== gpa33a – Glycoprotein A33 (transmembrane), paralog a in Danio rerio ==

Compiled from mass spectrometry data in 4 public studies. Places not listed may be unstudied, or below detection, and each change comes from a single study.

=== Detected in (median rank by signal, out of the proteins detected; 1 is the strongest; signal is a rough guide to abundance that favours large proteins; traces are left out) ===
embryo [#820 of 1500 (1 study)]
larval trunk [#1700 of 5700 (1 study)]
larva [#2300 of 6000 (1 study)]
sperm [#2700 of 4700 (1 study)]